Rattus norvegicus Small ribosomal subunit protein uS13 (Rps18)

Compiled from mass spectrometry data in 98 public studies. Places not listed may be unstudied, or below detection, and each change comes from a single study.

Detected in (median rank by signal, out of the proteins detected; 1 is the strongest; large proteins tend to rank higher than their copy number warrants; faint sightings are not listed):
  heart primordium — rank 45 of 7200 (1 study)
  primitive heart tube — rank 66 of 7100 (1 study)
  submandibular gland — rank 78 of 4700 (1 study)
  INS-1 832/13 cells — rank 74 of 3200 (1 study)
  bone marrow mesenchymal stromal cells — rank 110 of 7300 (1 study)
  INS-1 cells — rank 120 of 5000 (1 study)
  cultured neuronal cells — rank 150 of 6300 (1 study)
  oligodendrocyte precursor cells — rank 130 of 3400 (1 study)
  RCS cells — rank 140 of 3400 (1 study)
  atrial cardiomyocytes — rank 160 of 4400 (1 study)
  prostate — rank 170 of 3900 (1 study)
  blood — rank 100 of 1400 (1 study)
  spermatids — rank 200 of 4200 (1 study)
  spermatocytes — rank 220 of 4300 (1 study)
  INS-1E cells — rank 260 of 6300 (2 studies, 130 to 390)
  Sertoli cells — rank 220 of 4400 (1 study)
  testis — rank 210 of 3000 (4 studies, 190 to 280)
  lung — rank 290 of 5100 (3 studies, 210 to 340)
  PC12 cells — rank 250 of 3600 (3 studies, 220 to 270)
  periodontal ligament — rank 110 of 600 (1 study)
  C6 cells — rank 160 of 1100 (2 studies, 100 to 230)
  spleen — rank 260 of 2600 (1 study)
  kidney — rank 330 of 4000 (6 studies, 130 to 440)
  astrocytes — rank 250 of 2200 (2 studies)
  cardiomyocytes — rank 300 of 3000 (3 studies, 250 to 810)
  cardiac fibroblasts — rank 290 of 2800 (1 study)
  NR8383 cells — rank 360 of 3700 (2 studies, 170 to 550)
  cortical neurons — rank 410 of 4700 (1 study)
  skeletal muscle — rank 320 of 2600 (2 studies, 300 to 340)
  liver — rank 320 of 2600 (11 studies, middle half 200 to 410)
  primary hepatocytes — rank 300 of 2200 (1 study)
  heart ventricle — rank 350 of 2100 (1 study)
  nucleus accumbens — rank 610 of 5900 (2 studies, 570 to 660)
  ovary — rank 410 of 2400 (1 study)
  tibialis anterior muscle — rank 210 of 640 (1 study)
  muscle — rank 360 of 1400 (1 study)
  liver microtissues — rank 300 of 880 (1 study)
  left ventricle — rank 730 of 5400 (1 study)
  right atrium — rank 790 of 5700 (1 study)
  heart — rank 480 of 2100 (12 studies, middle half 360 to 570)
  brain — rank 600 of 3200 (7 studies, 450 to 1100)
  medial amygdala — rank 750 of 4500 (1 study)
  right ventricle — rank 650 of 3200 (2 studies, 510 to 790)
  left atrium — rank 880 of 5600 (1 study)
  frontal cortex — rank 900 of 5800 (2 studies, 790 to 1000)
  trigeminal ganglion — rank 840 of 4800 (1 study)
  lateral septum — rank 750 of 3800 (1 study)
  neocortex — rank 720 of 3300 (1 study)
  heart left ventricle — rank 730 of 3400 (3 studies, 310 to 1600)
  medial prefrontal cortex — rank 840 of 4500 (1 study)
  spinal cord — rank 970 of 5500 (4 studies, 360 to 1600)
  hippocampus — rank 910 of 4800 (7 studies, 530 to 1500)
  cardiomyocyte-neuron co-culture — rank 660 of 2500 (1 study)
  colon — rank 570 of 1800 (1 study)
  retina — rank 360 of 690 (1 study)
  cochlea — rank 620 of 2000 (1 study)
  biotube graft — rank 590 of 1600 (1 study)
  NR8383 macrophages — rank 540 of 1300 (1 study)
  plantaris muscle — rank 510 of 1100 (1 study)
  ependymal cells — rank 590 of 1100 (1 study)
  bronchoalveolar lavage fluid — rank 610 of 1100 (1 study)
  spinal dorsal horn — rank 820 of 1700 (1 study)
  neurointermediate lobe of pituitary — rank 1800 of 7800 (1 study)
  cerebellum molecular layer — rank 2300 of 5100 (1 study)
  cerebellar white matter — rank 2400 of 4900 (1 study)

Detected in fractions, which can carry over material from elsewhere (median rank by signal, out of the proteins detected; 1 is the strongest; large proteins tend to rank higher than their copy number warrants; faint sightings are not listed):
  liver, microsomes — rank 19 of 5400 (1 study)
  INS-1E cells, membranes — rank 120 of 9300 (1 study)
  INS-1E cells, nucleus — rank 120 of 9300 (1 study)
  INS-1E cells, cytoplasm — rank 280 of 6800 (1 study)
  spermatids, manchette — rank 190 of 1700 (1 study)
  brain, synaptic vesicles — rank 260 of 3200 (1 study)
  C6 cells, culture medium — rank 130 of 630 (1 study)
  right ventricle, mitochondria — rank 360 of 2500 (1 study)
  BxPC-3 cells, extracellular vesicles (Homo sapiens with Rattus norvegicus) — rank 290 of 960 (1 study)
  PC12 cells, culture medium — rank 500 of 1900 (1 study)
  cultured neuronal cells, culture medium — rank 700 of 2900 (1 study)
  frontal cortex, synaptosomes — rank 1700 of 6700 (1 study)

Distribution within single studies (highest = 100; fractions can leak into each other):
  liver 100, spleen 65, testis 62, skeletal muscle 61, down to brain 36
  liver 100, testis 77, kidney 63, brain 46
  fractions of INS-1E cells: nucleus 100, membranes 58, whole 48, cytoplasm 37

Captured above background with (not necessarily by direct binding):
  Lys63-ubiquitin pull-down vs control pull-down [pull-downs from primary rat cortical neuron cultures]: 43-fold (n=3)
  PDE3A1-mCherry pull-down vs mCherry alone [RFP-Trap pull-downs from neonatal rat ventricular myocytes]: 2.1-fold (n=3)

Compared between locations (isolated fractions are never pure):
  brain vs liver [Rattus norvegicus]: 2.2-fold lower (n=3)
  cytoplasm vs total lysate [Rattus norvegicus INS-1E cells]: 1.7-fold lower (n=3)
  nucleus vs total lysate [Rattus norvegicus INS-1E cells]: 1.9-fold higher (n=3)
  kidney vs liver [Rattus norvegicus]: 1.5-fold lower (n=3)
  liver vs brain [Rattus norvegicus]: 2.6-fold higher (n=8, technical repeats)
  skeletal muscle vs liver, both fresh frozen [Rattus norvegicus]: 3.2-fold lower (n=4)
  testis vs liver, both fresh frozen [Rattus norvegicus]: 1.8-fold lower (n=4)